**RBMX RNA-binding motif protein, X chromosome in Homo sapiens (entries 1 to 276 of 1106)**

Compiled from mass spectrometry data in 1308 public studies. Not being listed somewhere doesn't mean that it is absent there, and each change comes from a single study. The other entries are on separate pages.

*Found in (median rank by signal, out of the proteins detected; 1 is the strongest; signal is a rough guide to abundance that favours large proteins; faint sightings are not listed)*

iPSC-derived cardioids  #28 of 4600 (1 study)
Flp-In T-REx 293 cells  #52 of 8300 (1 study)
embryoid bodies  #65 of 7200 (1 study)
proximal tubular epithelial cells  #61 of 6400 (1 study)
acute myeloid leukemia cells  #52 of 4300 (1 study)
HSC-6 cells  #47 of 3200 (1 study)
T-ALL cells  #77 of 7500 (1 study)
LNCaP AI cells  #76 of 6700 (1 study)
PSN1 cells  #90 of 8900 (1 study)
TIG-3 cells  #78 of 6700 (1 study)
Ishikawa cells  #79 of 6800 (1 study)
SCC-25 cells  #61 of 3300 (1 study)
metastatic tumor  #49 of 2100 (1 study)
D283 Med cells  #110 of 9600 (1 study)
medulloblastoma tumor  #100 of 8300 (1 study)
stem cell-derived islets  #81 of 4700 (1 study)
kidney organoids  #79 of 3800 (2 studies, 23 to 140)
LNCaP-abl cells  #56 of 1900 (1 study)
iPSC-derived astrocytes (Homo sapiens with JC polyomavirus)  #110 of 7600 (1 study)
prostate cancer cells  #110 of 7100 (3 studies, 95 to 180)
RH36 cells  #88 of 4300 (1 study)
PEO1 cells  #110 of 6300 (1 study)
KCNR cells  #130 of 8700 (1 study)
iPSC-derived midbrain progenitor cells  #110 of 6700 (1 study)
LGG275 astrocytoma cells  #100 of 5300 (1 study)
tumor  #120 of 6200 (1 study)
CuFi-5 cells  #89 of 3700 (1 study)
pancreatic neuroendocrine neoplasm  #120 of 7000 (1 study)
brain organoids (Homo sapiens with Oropouche virus)  #110 of 5200 (1 study)
OPM-2 cells  #140 of 8100 (1 study)
MAST109 cells  #140 of 8700 (1 study)
RMG-1 cells  #79 of 2500 (1 study)
OV231 cells  #130 of 7200 (1 study)
NCI-H929 cells  #150 of 8500 (1 study)
KYSE-270 cells  #150 of 8300 (1 study)
HEK293T cells (Homo sapiens with Human immunodeficiency virus 1)  #47 of 800 (1 study)
Mast97 cells  #160 of 8700 (1 study)
SEM cells  #150 of 8100 (1 study)
CD8+ CAR-T cells  #140 of 6400 (1 study)
bone marrow plasma cells  #110 of 3900 (1 study)
CD34+ hematopoietic stem/progenitor cells  #140 of 7000 (1 study)
Merkel cell carcinoma xenograft tumor (Homo sapiens with Mus musculus)  #180 of 11000 (1 study)
trophectoderm-like cells  #160 of 8600 (1 study)
neural stem cell spheroids  #90 of 2600 (1 study)
GSC456 glioblastoma stem cells  #150 of 7000 (1 study)
SK-N-SH cells  #100 of 3300 (1 study)
mobilized peripheral blood CD34+ cells  #160 of 8300 (1 study)
pluripotent stem cells  #140 of 5600 (1 study)
colon organoids  #160 of 7500 (1 study)
TT cells  #170 of 8100 (1 study)
SK-N-BE(2) cells (Homo sapiens with Human alphaherpesvirus 3)  #140 of 5600 (1 study)
OVCAR-3 cells  #160 of 7300 (3 studies, 100 to 340)
metastatic pancreatic ductal adenocarcinoma tumor  #160 of 7000 (1 study)
HSMM-C3 cells  #120 of 4100 (1 study)
LP-1 cells  #170 of 8100 (1 study)
SH-SY5Y cells  #160 of 7100 (15 studies, middle half 130 to 270)
colon cancer cells  #160 of 6100 (1 study)
HEL cells  #150 of 5500 (1 study)
SET-2 cells  #160 of 5900 (1 study)
HMC3 cells  #180 of 8200 (1 study)
SK-N-SH cells (Homo sapiens with Japanese encephalitis virus)  #120 of 3200 (1 study)
iPSC-derived cardiomyocyte differentiation culture  #140 of 4400 (1 study)
pluripotent stem cell-derived neurons  #130 of 4100 (1 study)
RPMI-8226 cells  #150 of 4900 (3 studies, 130 to 280)
ERα-CALUX cells  #140 of 4700 (1 study)
NBL-S cells  #130 of 3900 (1 study)
H1792 cells  #120 of 2900 (1 study)
frontal lobe  #120 of 3000 (1 study)
neural retina  #62 of 810 (1 study)
MD55A3 cells  #190 of 7700 (1 study)
N/TERT-1 keratinocytes  #180 of 6900 (1 study)
HEL92.1.7 cells  #170 of 5800 (1 study)
SK-N-SH cells (Homo sapiens with West Nile virus)  #130 of 3200 (1 study)
luminal progenitor cells  #180 of 5800 (1 study)
H460 cells  #160 of 4800 (2 studies, 130 to 180)
Ewing sarcoma cells  #200 of 7300 (1 study)
ovarian carcinoma  #150 of 4400 (1 study)
astrocytes (Homo sapiens with Human immunodeficiency virus 1 with Severe acute respiratory syndrome coronavirus 2)  #170 of 5600 (1 study)
midbrain organoids  #150 of 4400 (2 studies, 120 to 190)
thymus  #130 of 3100 (1 study)
A375R cells  #180 of 5600 (1 study)
SW1990 cells  #200 of 7000 (1 study)
LM3 cells  #170 of 5300 (1 study)
breast cell lines  #120 of 2300 (1 study)
leukemic stem/progenitor cells  #210 of 7800 (1 study)
differentiated SH-SY5Y cells  #87 of 1300 (1 study)
peripheral blood AML blasts  #180 of 5500 (1 study)
peripheral blood leukemia cells  #180 of 5600 (3 studies, 180 to 240)
induced neurons  #180 of 5900 (5 studies, 74 to 1000)
cortical plate  #120 of 2600 (1 study)
gastric cancer cell lines  #210 of 7500 (1 study)
MOLT-4 cells  #180 of 5600 (2 studies, 71 to 290)
AML blasts  #170 of 5000 (1 study)
BT40 cells  #170 of 4600 (1 study)
Huh7 cells (Homo sapiens with Severe acute respiratory syndrome coronavirus 2)  #190 of 5900 (2 studies)
H441 cells  #220 of 7600 (3 studies, 35 to 440)
UT-7 cells  #190 of 5900 (1 study)
pancreatic cancer cells  #200 of 6300 (3 studies, 200 to 350)
cortical neurons  #120 of 2200 (1 study)
BPH1 cells  #100 of 1600 (1 study)
AML cells  #190 of 5700 (3 studies, 99 to 300)
RS4;11 cells  #200 of 5800 (1 study)
iPSC-derived cardiac cells  #220 of 6800 (1 study)
SF188 cells  #140 of 2800 (1 study)
BE(2)-C cells  #190 of 5400 (2 studies, 190 to 200)
KG-1a cells  #200 of 6000 (1 study)
NLF cells  #160 of 3600 (1 study)
SIG-M5 cells  #200 of 5800 (1 study)
HD-MB03 cells  #180 of 4300 (2 studies, 140 to 210)
peripheral blood leukocytes  #170 of 4100 (1 study)
A-498 cells  #230 of 7400 (1 study)
LUHMES cells  #180 of 4700 (2 studies, 140 to 230)
HEK293T cells  #200 of 5400 (42 studies, middle half 120 to 400)
MM6 cells  #210 of 5900 (1 study)
K562 cells  #220 of 6100 (19 studies, middle half 150 to 420)
HEK293 cells  #210 of 5700 (42 studies, middle half 140 to 360)
CD34+ bone marrow cells  #180 of 4100 (1 study)
HEK293T cells (Homo sapiens with Human immunodeficiency virus 2)  #80 of 820 (1 study)
brainstem organoids  #150 of 3000 (1 study)
KM12 cells  #210 of 5500 (2 studies, 150 to 270)
iPSC-derived dopaminergic neurons  #260 of 8800 (1 study)
SD-1 cells  #210 of 5700 (1 study)
regulatory T cells  #160 of 3100 (1 study)
RKO cells  #220 of 5600 (8 studies, middle half 140 to 310)
chronic lymphocytic leukemia cells  #180 of 3800 (3 studies, 110 to 1100)
RD cells  #260 of 7700 (2 studies, 110 to 400)
induced pluripotent stem cells  #230 of 6400 (18 studies, middle half 130 to 390)
GP2d cells  #230 of 6200 (1 study)
naive B cells  #170 of 3300 (2 studies, 160 to 170)
Huh7 cells  #250 of 7000 (12 studies, middle half 150 to 520)
A431/CCKBR cells  #180 of 3500 (1 study)
HT-1080 cells  #240 of 6600 (4 studies, 70 to 400)
hESC-derived organoids  #250 of 7200 (1 study)
Huh7 xenograft tumor (Homo sapiens with Mus musculus)  #200 of 4400 (1 study)
PeTa cells  #180 of 3700 (1 study)
VL-17A cells  #230 of 6100 (1 study)
diffuse intrinsic pontine glioma cells  #150 of 2600 (1 study)
conventional CD4+ T cells  #160 of 3000 (1 study)
IMR-90 cells  #260 of 7500 (1 study)
ovarian tumor  #260 of 7300 (3 studies, 190 to 630)
EA.hy926 cells  #270 of 7900 (2 studies, 190 to 350)
IMR-32 cells  #170 of 3200 (1 study)
NALM-6 cells  #280 of 8100 (1 study)
A549-hACE2 cells (Homo sapiens with Severe acute respiratory syndrome coronavirus 2)  #250 of 6700 (1 study)
CD4+ T cells  #160 of 2700 (5 studies, 44 to 270)
teratoma  #180 of 3400 (1 study)
H9 embryonic stem cells  #210 of 4600 (1 study)
SW480 cells  #250 of 6700 (8 studies, middle half 180 to 390)
COR-L24 cells  #280 of 8500 (1 study)
293T cells (Homo sapiens with Severe acute respiratory syndrome coronavirus 2)  #270 of 7600 (1 study)
HEK293T cells (Homo sapiens with Severe acute respiratory syndrome coronavirus 2)  #230 of 5200 (1 study)
A549-hACE2 cells  #260 of 6700 (1 study)
Calu-3 cells  #270 of 7400 (2 studies, 270 to 280)
22Rv1 cells  #220 of 5100 (9 studies, middle half 150 to 610)
dermal microvascular endothelial cells  #260 of 6700 (2 studies, 240 to 280)
HK-2 cells (Homo sapiens with Severe acute respiratory syndrome coronavirus 2)  #210 of 4300 (1 study)
NCI-H660 cells  #310 of 9500 (1 study)
Ewing sarcoma xenograft tumors (Homo sapiens with Mus musculus)  #240 of 5600 (1 study)
SK-N-SH cells (Homo sapiens with Severe acute respiratory syndrome coronavirus 2)  #220 of 4600 (1 study)
Mono-Mac-6 cells  #250 of 6000 (1 study)
VCaP cells  #250 of 6300 (2 studies, 66 to 440)
A549-ACE2 cells  #240 of 5700 (3 studies, 150 to 500)
KBM-7 cells  #280 of 7500 (1 study)
induced regulatory T cells  #190 of 3500 (1 study)
HT-29 cells  #280 of 7100 (6 studies, 120 to 370)
PL-21 cells  #250 of 5700 (1 study)
neurons  #250 of 5800 (1 study)
SKOV3-IP1 cells  #260 of 6300 (1 study)
HAP1 cells  #280 of 7100 (8 studies, middle half 200 to 420)
cerebral organoids  #280 of 6800 (5 studies, 74 to 380)
pheochromocytoma cells  #200 of 3600 (1 study)
BT-549 cells  #260 of 5900 (4 studies, 95 to 380)
Expi293F cells  #200 of 3400 (1 study)
A549-ACE2 cells (Homo sapiens with Severe acute respiratory syndrome coronavirus 2)  #260 of 5700 (3 studies, 140 to 470)
CD3+ T cells  #190 of 3100 (1 study)
AMO-1 cells  #210 of 3900 (2 studies, 110 to 320)
RD cells (Homo sapiens with Enterovirus A71)  #170 of 2600 (1 study)
MV4-11 cells  #270 of 6300 (6 studies, 180 to 560)
EOL-1 cells  #260 of 5900 (1 study)
KG-1 cells  #270 of 6000 (1 study)
cultured cancer cells  #320 of 8300 (1 study)
ChiPS4 cells  #220 of 3900 (1 study)
HPNE cells  #240 of 4900 (1 study)
astrocytes (Homo sapiens with Severe acute respiratory syndrome coronavirus 2)  #260 of 5600 (1 study)
A549 cells (Homo sapiens with Influenza A virus)  #290 of 7100 (4 studies, 100 to 460)
PLB-985 cells  #270 of 5900 (1 study)
endometrium  #220 of 4000 (1 study)
B cells  #190 of 2900 (3 studies, 130 to 230)
SKM-1 cells  #280 of 6000 (1 study)
low-grade serous ovarian carcinoma cell lines  #260 of 5500 (1 study)
OCI-AML5 cells  #270 of 5900 (1 study)
T-REx-293 cells  #260 of 5200 (1 study)
SU.86.86 cells  #320 of 7900 (1 study)
293T cells  #260 of 5400 (2 studies, 250 to 270)
PNT1A cells  #260 of 5300 (1 study)
Flp-In 293 cells  #310 of 7700 (1 study)
naive T cells  #260 of 5400 (1 study)
BJ-5ta cells  #290 of 6400 (1 study)
ventricular zone  #180 of 2600 (1 study)
A549 cells (Homo sapiens with Human adenovirus C serotype 5)  #270 of 5600 (1 study)
hematopoietic stem cells  #210 of 3500 (1 study)
A549 cells (Homo sapiens with Influenza B virus)  #270 of 5300 (1 study)
double-positive cells  #280 of 5800 (1 study)
Burkitt lymphoma tumor  #260 of 4900 (1 study)
THP-1 cells  #260 of 5000 (14 studies, middle half 190 to 440)
JeKo-1 cells  #270 of 5500 (1 study)
peripheral blood mononuclear cells  #280 of 5900 (5 studies, 150 to 870)
tumor pericytes  #280 of 5600 (1 study)
honeycomb cyst airway  #220 of 3500 (1 study)
RCC4 cells  #300 of 6300 (1 study)
MIA PaCa-2 cells  #270 of 5100 (11 studies, middle half 180 to 400)
A375 cells  #290 of 5900 (14 studies, middle half 220 to 580)
JJN-3 cells  #340 of 8400 (1 study)
Panc 10.05 cells  #280 of 5500 (1 study)
UM-UC-3 cells  #240 of 4100 (2 studies, 210 to 270)
Ramos cells  #250 of 4500 (5 studies, 150 to 1800)
monocytes  #200 of 3000 (3 studies, 200 to 290)
HUVEC-CS cells  #290 of 5900 (1 study)
C-28/I2 cells  #240 of 3800 (1 study)
melanoma tumor  #200 of 2700 (1 study)
umbilical cord blood  #180 of 2200 (1 study)
dermal fibroblasts  #290 of 5800 (6 studies, 270 to 1500)
LS1034 cells  #340 of 7900 (1 study)
ME-1 cells  #290 of 5800 (1 study)
Panc-1 cells  #290 of 5600 (8 studies, middle half 260 to 320)
MM.1S cells  #290 of 5600 (6 studies, 180 to 590)
143B cells  #260 of 4500 (1 study)
KMS-34 cells  #260 of 4700 (1 study)
HEK293 Flp-In cells  #360 of 8400 (1 study)
AC16 cells (Homo sapiens with Severe acute respiratory syndrome coronavirus 2)  #260 of 4400 (1 study)
Capan-2 cells  #240 of 3700 (2 studies, 230 to 240)
HPAF-II cells  #240 of 3800 (2 studies, 230 to 260)
T2 cells  #270 of 4700 (1 study)
SK-N-BE(2)-C cells  #270 of 4700 (1 study)
breast tumor  #250 of 4100 (7 studies, 82 to 1200)
kidney tubular epithelial cells  #380 of 9200 (1 study)
HPAC cells  #260 of 4300 (2 studies, 220 to 300)
SW1463 cells  #370 of 8600 (1 study)
intracellular in epithelial cells (Pseudomonas aeruginosa with Homo sapiens)  #260 of 4200 (1 study)
MOLM-13 cells  #310 of 5800 (3 studies, 230 to 400)
A549 cells (Homo sapiens with Severe acute respiratory syndrome coronavirus 2)  #270 of 4500 (3 studies, 110 to 350)
SK-N-BE(2) cells  #330 of 6600 (2 studies, 110 to 550)
melanoma  #320 of 6100 (2 studies, 310 to 330)
ARPE-19 cells  #330 of 6600 (2 studies, 300 to 360)
OCI-AML2 cells  #300 of 5200 (2 studies, 200 to 390)
MCF7-TR cells  #150 of 1300 (1 study)
2102Ep cells  #230 of 3200 (1 study)
NCI-H1568 cells  #350 of 7200 (1 study)
OE33 cells  #280 of 4600 (2 studies, 270 to 290)
SW620 cells  #300 of 5000 (6 studies, 120 to 710)
H226 cells  #230 of 3100 (1 study)
cortical organoids  #290 of 4900 (4 studies, 230 to 380)
air-liquid interface bronchial epithelial cultures (Homo sapiens with Rhinovirus C)  #180 of 1900 (1 study)
A549 cells  #340 of 6400 (25 studies, middle half 300 to 440)
colorectal adenoma  #300 of 5200 (2 studies, 270 to 340)
small airway  #220 of 2600 (1 study)
HCT116 cells  #320 of 5700 (26 studies, middle half 250 to 700)
valve interstitial cells  #370 of 7600 (1 study)
umbilical vein endothelial cells  #320 of 5600 (4 studies, 250 to 670)
HMy2.C1R cells  #380 of 7700 (1 study)
H1944 cells  #220 of 2700 (1 study)
testis  #320 of 5700 (1 study)
activated CD4+ T cells  #250 of 3400 (1 study)
embryonic stem cells  #360 of 7100 (6 studies, 34 to 1000)
OCI-AML3 cells  #280 of 4300 (3 studies, 240 to 330)
ReN-derived astrocytes  #210 of 2300 (1 study)
SK-OV-3 cells  #300 of 4800 (3 studies, 160 to 800)
T24 cells  #290 of 4400 (4 studies, 220 to 1600)
WaGa cells (Homo sapiens with Merkel cell polyomavirus)  #280 of 4200 (1 study)
HFF-1 cells (Homo sapiens with Monkeypox virus)  #240 of 3000 (1 study)
MDA-MB-231 cells  #290 of 4300 (38 studies, middle half 200 to 450)
pancreatic islets  #310 of 4700 (3 studies, 290 to 400)
neural progenitor cells  #340 of 5700 (5 studies, 94 to 880)
HepG2 cells  #350 of 6000 (18 studies, middle half 260 to 440)
BeWo b30 cells  #290 of 4000 (1 study)
Purkinje cells  #260 of 3400 (1 study)